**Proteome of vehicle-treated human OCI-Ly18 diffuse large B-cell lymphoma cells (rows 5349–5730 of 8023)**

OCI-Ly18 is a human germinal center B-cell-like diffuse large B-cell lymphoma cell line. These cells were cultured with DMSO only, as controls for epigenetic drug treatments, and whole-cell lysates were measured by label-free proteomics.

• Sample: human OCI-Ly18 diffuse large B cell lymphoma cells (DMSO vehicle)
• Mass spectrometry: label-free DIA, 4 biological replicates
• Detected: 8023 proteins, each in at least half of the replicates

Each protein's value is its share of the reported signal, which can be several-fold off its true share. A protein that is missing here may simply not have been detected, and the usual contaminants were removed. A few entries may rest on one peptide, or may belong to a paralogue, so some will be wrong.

Gene name	Protein id	Description	Amount (ppm)	Found in
ACBD6	Q9BR61	Acyl-CoA-binding domain-containing protein 6	6.5	4/4
TM7SF3	Q9NS93	Transmembrane 7 superfamily member 3	6.5	4/4
WDR41	Q9HAD4	WD repeat-containing protein 41	6.5	4/4
TRIM9	Q9C026	E3 ubiquitin-protein ligase TRIM9	6.5	4/4
RHBDF2	Q6PJF5	Inactive rhomboid protein 2	6.5	4/4
RBX1	P62877	E3 ubiquitin-protein ligase RBX1	6.4	4/4
MAP4K2	Q12851	Mitogen-activated protein kinase kinase kinase kinase 2	6.4	4/4
SUFU	Q9UMX1	Suppressor of fused homolog	6.4	4/4
SLC30A5	Q8TAD4	Proton-coupled zinc antiporter SLC30A5	6.4	4/4
NFATC1	O95644	Nuclear factor of activated T-cells, cytoplasmic 1	6.4	4/4
ERCC5	P28715	DNA excision repair protein ERCC-5	6.4	4/4
BCL6	P41182	B-cell lymphoma 6 protein	6.4	4/4
DICER1	Q9UPY3	Endoribonuclease Dicer	6.4	4/4
SDC1	P18827	Syndecan-1	6.4	4/4
ARHGAP18	Q8N392	Rho GTPase-activating protein 18	6.4	4/4
SMARCAL1	Q9NZC9	SWI/SNF-related matrix-associated actin-dependent regulator of chromatin subfamily A-like protein 1	6.4	4/4
CERT1	Q9Y5P4	Ceramide transfer protein	6.4	4/4
OGFRL1	Q5TC84	Opioid growth factor receptor-like protein 1	6.4	4/4
TLK1	Q9UKI8	Serine/threonine-protein kinase tousled-like 1	6.4	4/4
NF2	P35240	Merlin	6.4	4/4
HMGCR	P04035	3-hydroxy-3-methylglutaryl-coenzyme A reductase	6.4	4/4
LGALS8	O00214	Galectin-8	6.4	4/4
TMEM87A	Q8NBN3	Transmembrane protein 87A	6.4	4/4
MED11	Q9P086	Mediator of RNA polymerase II transcription subunit 11	6.4	4/4
AFG2B	Q9BVQ7	ATPase family gene 2 protein homolog B	6.4	4/4
FANCM	Q8IYD8	Fanconi anemia group M protein	6.4	3/4
WRN	Q14191	Bifunctional 3'-5' exonuclease/ATP-dependent helicase WRN	6.4	4/4
HLTF	Q14527	Helicase-like transcription factor	6.4	4/4
SDHC	Q99643	Succinate dehydrogenase cytochrome b560 subunit, mitochondrial	6.4	4/4
MTMR2	Q13614	Phosphatidylinositol-3,5-bisphosphate 3-phosphatase MTMR2	6.4	4/4
CYBA	P13498	Cytochrome b-245 light chain	6.4	4/4
ZFPL1	O95159	Zinc finger protein-like 1	6.4	4/4
SEC24A	O95486	Protein transport protein Sec24A	6.3	4/4
PTPMT1	Q8WUK0	Phosphatidylglycerophosphatase and protein-tyrosine phosphatase 1	6.3	4/4
UBXN6	Q9BZV1	UBX domain-containing protein 6	6.3	4/4
SNX30	Q5VWJ9	Sorting nexin-30	6.3	4/4
NAB2	Q15742	NGFI-A-binding protein 2	6.3	4/4
ISG20L2	Q9H9L3	Interferon-stimulated 20 kDa exonuclease-like 2	6.3	4/4
C5orf24	Q7Z6I8	UPF0461 protein C5orf24	6.3	4/4
MAF1	Q9H063	Repressor of RNA polymerase III transcription MAF1 homolog	6.3	4/4
TRIM26	Q12899	Tripartite motif-containing protein 26	6.3	4/4
PPP1R3D	O95685	Protein phosphatase 1 regulatory subunit 3D	6.3	4/4
ARHGAP10	A1A4S6	Rho GTPase-activating protein 10	6.3	4/4
DNAAF2	Q9NVR5	Protein kintoun	6.3	4/4
CYBB	P04839	NADPH oxidase 2	6.3	4/4
PTEN	P60484	Phosphatidylinositol 3,4,5-trisphosphate 3-phosphatase and dual-specificity protein phosphatase PTEN	6.3	4/4
TRIO	O75962	Triple functional domain protein	6.3	4/4
CLIP1	P30622	CAP-Gly domain-containing linker protein 1	6.3	4/4
UBE2C	O00762	Ubiquitin-conjugating enzyme E2 C	6.3	4/4
ABAT	P80404	4-aminobutyrate aminotransferase, mitochondrial	6.3	4/4
SLC7A6OS	Q96CW6	Probable RNA polymerase II nuclear localization protein SLC7A6OS	6.3	4/4
BCL2L11	O43521	Bcl-2-like protein 11	6.3	4/4
RPAP2	Q8IXW5	Putative RNA polymerase II subunit B1 CTD phosphatase RPAP2	6.3	4/4
AURKAIP1	Q9NWT8	Small ribosomal subunit protein mS38	6.3	4/4
JMJD1C	Q15652	Probable JmjC domain-containing histone demethylation protein 2C	6.3	4/4
ASXL2	Q76L83	Putative Polycomb group protein ASXL2	6.3	4/4
MTERF1	Q99551	Transcription termination factor 1, mitochondrial	6.2	4/4
RABGAP1L	Q5R372	Rab GTPase-activating protein 1-like	6.2	4/4
NKIRAS2	Q9NYR9	NF-kappa-B inhibitor-interacting Ras-like protein 2	6.2	4/4
ZNFX1	Q9P2E3	NFX1-type zinc finger-containing protein 1	6.2	4/4
N4BP1	O75113	NEDD4-binding protein 1	6.2	4/4
ACSS2	Q9NR19	Acetyl-coenzyme A synthetase, cytoplasmic	6.2	4/4
URM1	Q9BTM9	Ubiquitin-related modifier 1	6.2	4/4
NPEPL1	Q8NDH3	Probable aminopeptidase NPEPL1	6.2	4/4
PNPLA2	Q96AD5	Patatin-like phospholipase domain-containing protein 2	6.2	4/4
SPTY2D1	Q68D10	Protein SPT2 homolog	6.2	4/4
SDHD	O14521	Succinate dehydrogenase [ubiquinone] cytochrome b small subunit, mitochondrial	6.2	4/4
RNASEH1	O60930	Ribonuclease H1	6.2	4/4
LMAN2L	Q9H0V9	VIP36-like protein	6.2	4/4
KDELR1	P24390	ER lumen protein-retaining receptor 1	6.2	4/4
MAGI1	Q96QZ7	Membrane-associated guanylate kinase, WW and PDZ domain-containing protein 1	6.2	4/4
TSEN34	Q9BSV6	tRNA-splicing endonuclease subunit Sen34	6.2	4/4
RXRB	P28702	Retinoic acid receptor RXR-beta	6.2	4/4
UBR2	Q8IWV8	E3 ubiquitin-protein ligase UBR2	6.2	4/4
DAB2IP	Q5VWQ8	Disabled homolog 2-interacting protein	6.1	4/4
TAOK2	Q9UL54	Serine/threonine-protein kinase TAO2	6.1	4/4
ZNF768	Q9H5H4	Zinc finger protein 768	6.1	4/4
DESI1	Q6ICB0	Desumoylating isopeptidase 1	6.1	4/4
COMMD5	Q9GZQ3	COMM domain-containing protein 5	6.1	4/4
ZDHHC17	Q8IUH5	Palmitoyltransferase ZDHHC17	6.1	4/4
GOSR2	O14653	Golgi SNAP receptor complex member 2	6.1	4/4
STK3	Q13188	Serine/threonine-protein kinase 3	6.1	4/4
GRAMD1A	Q96CP6	Protein Aster-A	6.1	4/4
DNAJB12	Q9NXW2	DnaJ homolog subfamily B member 12	6.1	4/4
ASPH	Q12797	Aspartyl/asparaginyl beta-hydroxylase	6.1	4/4
FADS1	O60427	Acyl-CoA (8-3)-desaturase	6.1	4/4
MPLKIP	Q8TAP9	M-phase-specific PLK1-interacting protein	6.1	4/4
UGT8	Q16880	2-hydroxyacylsphingosine 1-beta-galactosyltransferase	6.1	4/4
NAA30	Q147X3	N-alpha-acetyltransferase 30	6.1	4/4
CAND2	O75155	Cullin-associated NEDD8-dissociated protein 2	6.1	4/4
BMP2K	Q9NSY1	BMP-2-inducible protein kinase	6.1	4/4
ARRDC1	Q8N5I2	Arrestin domain-containing protein 1	6.1	4/4
VIPAS39	Q9H9C1	Spermatogenesis-defective protein 39 homolog	6.1	4/4
GET1	O00258	Guided entry of tail-anchored proteins factor 1	6.1	4/4
KCNQ5	Q9NR82	Potassium voltage-gated channel subfamily KQT member 5	6	4/4
VPS8	Q8N3P4	Vacuolar protein sorting-associated protein 8 homolog	6	4/4
GOLT1B	Q9Y3E0	Vesicle transport protein GOT1B	6	4/4
PTPRF	P10586	Receptor-type tyrosine-protein phosphatase F	6	4/4
DONSON	Q9NYP3	Protein downstream neighbor of Son	6	4/4
IGF2BP2	Q9Y6M1	Insulin-like growth factor 2 mRNA-binding protein 2	6	4/4
STRADA	Q7RTN6	STE20-related kinase adapter protein alpha	6	4/4
GMEB2	Q9UKD1	Glucocorticoid modulatory element-binding protein 2	6	4/4
CHIC2	Q9UKJ5	Cysteine-rich hydrophobic domain-containing protein 2	6	4/4
AFF4	Q9UHB7	AF4/FMR2 family member 4	6	4/4
OSBPL2	Q9H1P3	Oxysterol-binding protein-related protein 2	6	4/4
TMEM177	Q53S58	Transmembrane protein 177	6	4/4
NRP2	O60462	Neuropilin-2	6	4/4
PHF20L1	A8MW92	PHD finger protein 20-like protein 1	6	4/4
LSR	Q86X29	Lipolysis-stimulated lipoprotein receptor	6	4/4
ZFAND1	Q8TCF1	AN1-type zinc finger protein 1	6	4/4
NT5DC3	Q86UY8	5'-nucleotidase domain-containing protein 3	6	4/4
ICMT	O60725	Protein-S-isoprenylcysteine O-methyltransferase	6	4/4
SNX18	Q96RF0	Sorting nexin-18	6	4/4
MNT	Q99583	Max-binding protein MNT	6	4/4
GLB1	P16278	Beta-galactosidase	6	4/4
KIDINS220	Q9ULH0	Kinase D-interacting substrate of 220 kDa	6	4/4
IGF1R	P08069	Insulin-like growth factor 1 receptor	5.9	4/4
DOCK6	Q96HP0	Dedicator of cytokinesis protein 6	5.9	4/4
POLR3F	Q9H1D9	DNA-directed RNA polymerase III subunit RPC6	5.9	4/4
TARBP2	Q15633	RISC-loading complex subunit TARBP2	5.9	4/4
MICU1	Q9BPX6	Calcium uptake protein 1, mitochondrial	5.9	4/4
HRAS	P01112	GTPase HRas	5.9	4/4
CA8	P35219	Carbonic anhydrase-related protein	5.9	4/4
TANGO6	Q9C0B7	Transport and Golgi organization protein 6 homolog	5.9	4/4
C1orf122	Q6ZSJ8	Uncharacterized protein C1orf122	5.9	4/4
PPFIBP1	Q86W92	Liprin-beta-1	5.9	4/4
IPO13	O94829	Importin-13	5.9	4/4
RAD9A	Q99638	Cell cycle checkpoint control protein RAD9A	5.9	4/4
PRPF18	Q99633	Pre-mRNA-splicing factor 18	5.9	4/4
HLA-E	P13747	HLA class I histocompatibility antigen, alpha chain E	5.9	4/4
GALNT12	Q8IXK2	Polypeptide N-acetylgalactosaminyltransferase 12	5.9	4/4
OTUD5	Q96G74	OTU domain-containing protein 5	5.9	4/4
EYA3	Q99504	Protein phosphatase EYA3	5.9	4/4
DERL2	Q9GZP9	Derlin-2	5.9	4/4
PRC1	O43663	Protein regulator of cytokinesis 1	5.9	4/4
WIPI2	Q9Y4P8	WD repeat domain phosphoinositide-interacting protein 2	5.9	4/4
RPS6KA5	O75582	Ribosomal protein S6 kinase alpha-5	5.9	4/4
C19orf47	Q8N9M1	Uncharacterized protein C19orf47	5.9	4/4
AMDHD2	Q9Y303	N-acetylglucosamine-6-phosphate deacetylase	5.9	4/4
WDSUB1	Q8N9V3	WD repeat, SAM and U-box domain-containing protein 1	5.9	4/4
COX18	Q8N8Q8	Cytochrome c oxidase assembly protein COX18, mitochondrial	5.9	4/4
MAP7	Q14244	Ensconsin	5.9	3/4
NFIA	Q12857	Nuclear factor 1 A-type	5.9	4/4
BIN3	Q9NQY0	Bridging integrator 3	5.8	4/4
ZNF771	Q7L3S4	Zinc finger protein 771	5.8	4/4
CHM	P24386	Rab proteins geranylgeranyltransferase component A 1	5.8	4/4
TAF2	Q6P1X5	Transcription initiation factor TFIID subunit 2	5.8	4/4
KAT6A	Q92794	Histone acetyltransferase KAT6A	5.8	4/4
WDR59	Q6PJI9	GATOR2 complex protein WDR59	5.8	4/4
BCKDK	O14874	Branched-chain alpha-ketoacid dehydrogenase kinase	5.8	4/4
MIS18A	Q9NYP9	Protein Mis18-alpha	5.8	4/4
SHPRH	Q149N8	E3 ubiquitin-protein ligase SHPRH	5.8	4/4
NR3C1	P04150	Glucocorticoid receptor	5.8	4/4
RBM23	Q86U06	Probable RNA-binding protein 23	5.8	4/4
GPR89A/GPR89B	B7ZAQ6	Golgi pH regulator A	5.8	4/4
MYO5A	Q9Y4I1	Unconventional myosin-Va	5.8	4/4
PTPRE	P23469	Receptor-type tyrosine-protein phosphatase epsilon	5.8	4/4
PSD3	Q9NYI0	PH and SEC7 domain-containing protein 3	5.8	4/4
TLNRD1	Q9H1K6	Talin rod domain-containing protein 1	5.8	2/4
TCAF1	Q9Y4C2	TRPM8 channel-associated factor 1	5.8	4/4
SAPCD2	Q86UD0	Suppressor APC domain-containing protein 2	5.8	4/4
ATF7IP	Q6VMQ6	Activating transcription factor 7-interacting protein 1	5.8	4/4
SH3PXD2B	A1X283	SH3 and PX domain-containing protein 2B	5.8	4/4
DMAC2	Q9NW81	Distal membrane-arm assembly complex protein 2	5.8	4/4
KIT	P10721	Mast/stem cell growth factor receptor Kit	5.8	2/4
MT-ND2	P03891	NADH-ubiquinone oxidoreductase chain 2	5.7	4/4
ZDHHC5	Q9C0B5	Palmitoyltransferase ZDHHC5	5.7	4/4
SLC12A6	Q9UHW9	Solute carrier family 12 member 6	5.7	4/4
TUBGCP5	Q96RT8	Gamma-tubulin complex component 5	5.7	4/4
ADA2	Q9NZK5	Adenosine deaminase 2	5.7	4/4
ITPRIPL1	Q6GPH6	Inositol 1,4,5-trisphosphate receptor-interacting protein-like 1	5.7	4/4
MTMR12	Q9C0I1	Myotubularin-related protein 12	5.7	4/4
LRRC14	Q15048	Leucine-rich repeat-containing protein 14	5.7	4/4
FAM76A	Q8TAV0	Protein FAM76A	5.7	4/4
ZNG1B	Q8IUF1	Zinc-regulated GTPase metalloprotein activator 1B	5.7	3/4
IRAK1	P51617	Interleukin-1 receptor-associated kinase 1	5.7	4/4
BBS1	Q8NFJ9	BBSome complex member BBS1	5.7	3/4
RIGI	O95786	Antiviral innate immune response receptor RIG-I	5.7	4/4
YAF2	Q8IY57	YY1-associated factor 2	5.7	4/4
PIK3C2A	O00443	Phosphatidylinositol 4-phosphate 3-kinase C2 domain-containing subunit alpha	5.7	4/4
RNPC3	Q96LT9	RNA-binding region-containing protein 3	5.7	4/4
BCL9	O00512	B-cell CLL/lymphoma 9 protein	5.7	4/4
RCAN3	Q9UKA8	Calcipressin-3	5.7	3/4
CHTF8	P0CG13	Chromosome transmission fidelity protein 8 homolog	5.7	4/4
RAB3IP	Q96QF0	Rab-3A-interacting protein	5.7	4/4
SPECC1	Q5M775	Cytospin-B	5.7	4/4
RUNX1T1	Q06455	Protein CBFA2T1	5.7	4/4
PLA2G4A	P47712	Cytosolic phospholipase A2	5.7	4/4
MAPKAP1	Q9BPZ7	Target of rapamycin complex 2 subunit MAPKAP1	5.6	4/4
FERMT1	Q9BQL6	Fermitin family homolog 1	5.6	4/4
RLIG1	Q8N999	RNA ligase 1	5.6	4/4
GTF2H4	Q92759	General transcription factor IIH subunit 4	5.6	4/4
POC5	Q8NA72	Centrosomal protein POC5	5.6	4/4
GLRX5	Q86SX6	Glutaredoxin-related protein 5, mitochondrial	5.6	4/4
LDB3	O75112	LIM domain-binding protein 3	5.6	4/4
ANKRD27	Q96NW4	Ankyrin repeat domain-containing protein 27	5.6	4/4
TNIP2	Q8NFZ5	TNFAIP3-interacting protein 2	5.6	4/4
MAD2L2	Q9UI95	Mitotic spindle assembly checkpoint protein MAD2B	5.6	4/4
PLBD2	Q8NHP8	Putative phospholipase B-like 2	5.6	4/4
CHL1	O00533	Neural cell adhesion molecule L1-like protein	5.6	4/4
POLG2	Q9UHN1	DNA polymerase subunit gamma-2	5.6	4/4
BRD9	Q9H8M2	Bromodomain-containing protein 9	5.6	4/4
CLK2	P49760	Dual specificity protein kinase CLK2	5.6	4/4
PTK2	Q05397	Focal adhesion kinase 1	5.5	4/4
NCK2	O43639	Cytoplasmic protein NCK2	5.5	4/4
CD58	P19256	Lymphocyte function-associated antigen 3	5.5	4/4
OSTC	Q9NRP0	Oligosaccharyltransferase complex subunit OSTC	5.5	4/4
MOSPD2	Q8NHP6	Motile sperm domain-containing protein 2	5.5	4/4
HSF2	Q03933	Heat shock factor protein 2	5.5	4/4
MIER1	Q8N108	Mesoderm induction early response protein 1	5.5	4/4
CCNDBP1	O95273	Cyclin-D1-binding protein 1	5.5	4/4
RFXAP	O00287	Regulatory factor X-associated protein	5.5	4/4
PAFAH2	Q99487	Platelet-activating factor acetylhydrolase 2, cytoplasmic	5.5	4/4
MAEA	Q7L5Y9	E3 ubiquitin-protein transferase MAEA	5.5	4/4
POU2F2	P09086	POU domain, class 2, transcription factor 2	5.5	4/4
DYNC2I2	Q96EX3	Cytoplasmic dynein 2 intermediate chain 2	5.5	4/4
RELB	Q01201	Transcription factor RelB	5.5	4/4
POT1	Q9NUX5	Protection of telomeres protein 1	5.5	4/4
DPP8	Q6V1X1	Dipeptidyl peptidase 8	5.5	4/4
ACTR6	Q9GZN1	Actin-related protein 6	5.5	4/4
SLC25A32	Q9H2D1	Solute carrier family 25 member 32	5.5	4/4
PIGN	O95427	GPI ethanolamine phosphate transferase 1	5.5	4/4
NME3	Q13232	Nucleoside diphosphate kinase 3	5.5	4/4
ZNF318	Q5VUA4	Zinc finger protein 318	5.5	4/4
GPRIN1	Q7Z2K8	G protein-regulated inducer of neurite outgrowth 1	5.5	4/4
CEP85	Q6P2H3	Centrosomal protein of 85 kDa	5.5	4/4
RAI14	Q9P0K7	Ankycorbin	5.5	4/4
HLA-H	P01893	Putative HLA class I histocompatibility antigen, alpha chain H	5.5	4/4
STARD3NL	O95772	STARD3 N-terminal-like protein	5.5	4/4
RAPGEF6	Q8TEU7	Rap guanine nucleotide exchange factor 6	5.5	4/4
EDRF1	Q3B7T1	Erythroid differentiation-related factor 1	5.5	4/4
PIK3CG	P48736	Phosphatidylinositol 4,5-bisphosphate 3-kinase catalytic subunit gamma isoform	5.5	4/4
PDE6D	O43924	Retinal rod rhodopsin-sensitive cGMP 3',5'-cyclic phosphodiesterase subunit delta	5.5	4/4
PMS1	P54277	PMS1 protein homolog 1	5.5	4/4
DDX19B	Q9UMR2	ATP-dependent RNA helicase DDX19B	5.5	4/4
PEX12	O00623	Peroxisome assembly protein 12	5.5	4/4
AKT1S1	Q96B36	Proline-rich AKT1 substrate 1	5.5	4/4
DCAF11	Q8TEB1	DDB1- and CUL4-associated factor 11	5.5	4/4
CNOT4	O95628	CCR4-NOT transcription complex subunit 4	5.5	4/4
CHD7	Q9P2D1	Chromodomain-helicase-DNA-binding protein 7	5.4	4/4
FIGNL1	Q6PIW4	Fidgetin-like protein 1	5.4	4/4
LRP10	Q7Z4F1	Low-density lipoprotein receptor-related protein 10	5.4	4/4
RPUSD4	Q96CM3	Pseudouridylate synthase RPUSD4, mitochondrial	5.4	4/4
JUNB	P17275	Transcription factor JunB	5.4	4/4
DST	Q03001	Dystonin	5.4	4/4
TRMT61B	Q9BVS5	tRNA (adenine(58)-N(1))-methyltransferase, mitochondrial	5.4	4/4
GSKIP	Q9P0R6	GSK3B-interacting protein	5.4	4/4
ZNF184	Q99676	Zinc finger protein 184	5.4	4/4
PI4K2B	Q8TCG2	Phosphatidylinositol 4-kinase type 2-beta	5.4	4/4
HUS1	O60921	Checkpoint protein HUS1	5.4	4/4
UBR3	Q6ZT12	E3 ubiquitin-protein ligase UBR3	5.4	4/4
ARHGAP5	Q13017	Rho GTPase-activating protein 5	5.4	4/4
SCFD2	Q8WU76	Sec1 family domain-containing protein 2	5.4	4/4
GRK6	P43250	G protein-coupled receptor kinase 6	5.4	4/4
CLCN6	P51797	H(+)/Cl(-) exchange transporter 6	5.4	4/4
DENND10	Q8TCE6	DENN domain-containing protein 10	5.4	4/4
NFX1	Q12986	Transcriptional repressor NF-X1	5.4	4/4
HOMER1	Q86YM7	Homer protein homolog 1	5.4	4/4
ITGB1BP1	O14713	Integrin beta-1-binding protein 1	5.4	4/4
GOLGA5	Q8TBA6	Golgin subfamily A member 5	5.4	4/4
NUBPL	Q8TB37	Iron-sulfur cluster transfer protein NUBPL	5.4	4/4
ZFP37	Q9Y6Q3	Zinc finger protein 37 homolog	5.4	4/4
FANCA	O15360	Fanconi anemia group A protein	5.3	4/4
BCAP29	Q9UHQ4	B-cell receptor-associated protein 29	5.3	3/4
TWNK	Q96RR1	Twinkle mtDNA helicase	5.3	4/4
C8orf82	Q6P1X6	UPF0598 protein C8orf82	5.3	4/4
DPH2	Q9BQC3	2-(3-amino-3-carboxypropyl)histidine synthase subunit 2	5.3	4/4
RP9	Q8TA86	Retinitis pigmentosa 9 protein	5.3	4/4
POLE2	P56282	DNA polymerase epsilon subunit 2	5.3	4/4
AFF3	P51826	AF4/FMR2 family member 3	5.3	4/4
CDC26	Q8NHZ8	Anaphase-promoting complex subunit CDC26	5.3	4/4
LRRC8D	Q7L1W4	Volume-regulated anion channel subunit LRRC8D	5.3	4/4
KIF18B	Q86Y91	Kinesin-like protein KIF18B	5.3	4/4
VPS50	Q96JG6	Syndetin	5.3	4/4
DNAJB2	P25686	DnaJ homolog subfamily B member 2	5.3	4/4
NCF2	P19878	Neutrophil cytosol factor 2	5.3	3/4
PLA2G15	Q8NCC3	Lysosomal phospholipase A and acyltransferase	5.3	4/4
ORMDL1	Q9P0S3	ORM1-like protein 1	5.3	4/4
AVL9	Q8NBF6	Late secretory pathway protein AVL9 homolog	5.3	4/4
ZNF286B	P0CG31	Putative zinc finger protein 286B	5.3	4/4
CMTR2	Q8IYT2	Cap-specific mRNA (nucleoside-2'-O-)-methyltransferase 2	5.3	4/4
RC3H1	Q5TC82	Roquin-1	5.3	4/4
LMTK2	Q8IWU2	Serine/threonine-protein kinase LMTK2	5.3	4/4
TTYH3	Q9C0H2	Protein tweety homolog 3	5.3	4/4
GIGYF1	O75420	GRB10-interacting GYF protein 1	5.3	4/4
BCORL1	Q5H9F3	BCL-6 corepressor-like protein 1	5.3	4/4
TBCEL	Q5QJ74	Tubulin-specific chaperone cofactor E-like protein	5.3	4/4
IL1RAP	Q9NPH3	Interleukin-1 receptor accessory protein	5.2	4/4
PACC1	Q9H813	Proton-activated chloride channel	5.2	4/4
UBXN2B	Q14CS0	UBX domain-containing protein 2B	5.2	4/4
SLC39A11	Q8N1S5	Zinc transporter ZIP11	5.2	4/4
C16orf87	Q6PH81	UPF0547 protein C16orf87	5.2	4/4
FBXL12	Q9NXK8	F-box/LRR-repeat protein 12	5.2	4/4
ZNF331	Q9NQX6	Zinc finger protein 331	5.2	4/4
SIN3B	O75182	Paired amphipathic helix protein Sin3b	5.2	4/4
BIRC2	Q13490	Baculoviral IAP repeat-containing protein 2	5.2	4/4
ASAP1	Q9ULH1	Arf-GAP with SH3 domain, ANK repeat and PH domain-containing protein 1	5.2	4/4
GRPEL2	Q8TAA5	GrpE protein homolog 2, mitochondrial	5.2	4/4
RGP1	Q92546	RAB6A-GEF complex partner protein 2	5.2	4/4
TCF20	Q9UGU0	Transcription factor 20	5.2	4/4
ZFP36L2	P47974	mRNA decay activator protein ZFP36L2	5.2	4/4
TTC19	Q6DKK2	Tetratricopeptide repeat protein 19, mitochondrial	5.2	4/4
STK11IP	Q8N1F8	Serine/threonine-protein kinase 11-interacting protein	5.2	4/4
FRMD8	Q9BZ67	FERM domain-containing protein 8	5.2	4/4
KAT2A	Q92830	Histone acetyltransferase KAT2A	5.2	4/4
TRIP4	Q15650	Activating signal cointegrator 1	5.2	4/4
DHRS13	Q6UX07	Dehydrogenase/reductase SDR family member 13	5.2	4/4
TMEM126B	Q8IUX1	Complex I assembly factor TMEM126B, mitochondrial	5.2	4/4
SPIRE1	Q08AE8	Protein spire homolog 1	5.1	4/4
TECPR2	O15040	Tectonin beta-propeller repeat-containing protein 2	5.1	4/4
HEXIM2	Q96MH2	Protein HEXIM2	5.1	4/4
KLHL11	Q9NVR0	Kelch-like protein 11	5.1	4/4
UPRT	Q96BW1	Uracil phosphoribosyltransferase homolog	5.1	4/4
ARMCX4	Q5H9R4	Armadillo repeat-containing X-linked protein 4	5.1	4/4
INO80	Q9ULG1	Chromatin-remodeling ATPase INO80	5.1	4/4
PHC3	Q8NDX5	Polyhomeotic-like protein 3	5.1	4/4
MVB12A	Q96EY5	Multivesicular body subunit 12A	5.1	4/4
ZCCHC10	Q8TBK6	Zinc finger CCHC domain-containing protein 10	5.1	4/4
KHNYN	O15037	Protein KHNYN	5.1	4/4
IFRD2	Q12894	Interferon-related developmental regulator 2	5.1	4/4
RDH10	Q8IZV5	Retinol dehydrogenase 10	5.1	4/4
LENG1	Q96BZ8	Leukocyte receptor cluster member 1	5.1	4/4
ITPRIP	Q8IWB1	Inositol 1,4,5-trisphosphate receptor-interacting protein	5.1	4/4
PIGG	Q5H8A4	GPI ethanolamine phosphate transferase 2, catalytic subunit	5.1	4/4
ENO2	P09104	Gamma-enolase	5.1	4/4
PPP2R2D	Q66LE6	Serine/threonine-protein phosphatase 2A 55 kDa regulatory subunit B delta isoform	5.1	4/4
BANP	Q8N9N5	Protein BANP	5.1	4/4
RBL1	P28749	Retinoblastoma-like protein 1	5.1	4/4
LYSMD1	Q96S90	LysM and putative peptidoglycan-binding domain-containing protein 1	5.1	4/4
TLE4	Q04727	Transducin-like enhancer protein 4	5.1	4/4
HSCB	Q8IWL3	Iron-sulfur cluster co-chaperone protein HscB	5.1	4/4
NEIL1	Q96FI4	Endonuclease 8-like 1	5.1	4/4
ZCCHC7	Q8N3Z6	Zinc finger CCHC domain-containing protein 7	5.1	4/4
TRPM7	Q96QT4	Transient receptor potential cation channel subfamily M member 7	5.1	4/4
MTM1	Q13496	Myotubularin	5	4/4
C1orf198	Q9H425	Uncharacterized protein C1orf198	5	4/4
TADA1	Q96BN2	Transcriptional adapter 1	5	4/4
BRMS1	Q9HCU9	Breast cancer metastasis-suppressor 1	5	4/4
DMXL2	Q8TDJ6	DmX-like protein 2	5	4/4
STEAP3	Q658P3	Metalloreductase STEAP3	5	4/4
ZFP82	Q8N141	Zinc finger protein 82 homolog	5	4/4
NCEH1	Q6PIU2	Neutral cholesterol ester hydrolase 1	5	4/4
AMFR	Q9UKV5	E3 ubiquitin-protein ligase AMFR	5	4/4
CACTIN	Q8WUQ7	Splicing factor Cactin	5	4/4
GTPBP6	O43824	Putative GTP-binding protein 6	5	4/4
FBXO21	O94952	F-box only protein 21	5	4/4
ALKBH7	Q9BT30	Alpha-ketoglutarate-dependent dioxygenase alkB homolog 7, mitochondrial	5	4/4
EHHADH	Q08426	Peroxisomal bifunctional enzyme	5	4/4
EHBP1	Q8NDI1	EH domain-binding protein 1	5	4/4
USP25	Q9UHP3	Ubiquitin carboxyl-terminal hydrolase 25	5	4/4
SIPA1L3	O60292	Signal-induced proliferation-associated 1-like protein 3	5	4/4
YIPF5	Q969M3	Protein YIPF5	5	4/4
PLCXD1	Q9NUJ7	PI-PLC X domain-containing protein 1	5	4/4
ACOX1	Q15067	Peroxisomal acyl-coenzyme A oxidase 1	5	4/4
ADAT2	Q7Z6V5	tRNA-specific adenosine deaminase 2	5	4/4
SLC6A6	P31641	Sodium- and chloride-dependent taurine transporter	5	4/4
UBR1	Q8IWV7	E3 ubiquitin-protein ligase UBR1	5	4/4
CIC	Q96RK0	Protein capicua homolog	5	4/4
EPHX1	P07099	Epoxide hydrolase 1	5	4/4
FRA10AC1	Q70Z53	Protein FRA10AC1	5	4/4
TUBD1	Q9UJT1	Tubulin delta chain	5	4/4
KCTD15	Q96SI1	BTB/POZ domain-containing protein KCTD15	5	4/4
MX2	P20592	Interferon-induced GTP-binding protein Mx2	5	4/4
MAST3	O60307	Microtubule-associated serine/threonine-protein kinase 3	5	4/4
PRNP	P04156	Major prion protein	5	4/4
INO80C	Q6PI98	INO80 complex subunit C	5	4/4
ACTMAP	Q5BKX5	Actin maturation protease	5	4/4
HPS6	Q86YV9	BLOC-2 complex member HPS6	4.9	4/4
TM9SF1	O15321	Transmembrane 9 superfamily member 1	4.9	4/4
LXN	Q9BS40	Latexin	4.9	4/4
PCIF1	Q9H4Z3	mRNA (2'-O-methyladenosine-N(6)-)-methyltransferase	4.9	4/4
DNAJC16	Q9Y2G8	DnaJ homolog subfamily C member 16	4.9	4/4
PRPF40B	Q6NWY9	Pre-mRNA-processing factor 40 homolog B	4.9	4/4
PISD	Q9UG56	Phosphatidylserine decarboxylase proenzyme, mitochondrial	4.9	4/4
BCOR	Q6W2J9	BCL-6 corepressor	4.9	4/4
DMRT1	Q9Y5R6	Doublesex- and mab-3-related transcription factor 1	4.9	4/4
SIK3	Q9Y2K2	Serine/threonine-protein kinase SIK3	4.9	4/4
CETN3	O15182	Centrin-3	4.9	4/4
PHF19	Q5T6S3	PHD finger protein 19	4.9	4/4
ASPM	Q8IZT6	Abnormal spindle-like microcephaly-associated protein	4.9	4/4
NAT14	Q8WUY8	Probable N-acetyltransferase 14	4.9	4/4
GLIPR2	Q9H4G4	Golgi-associated plant pathogenesis-related protein 1	4.9	4/4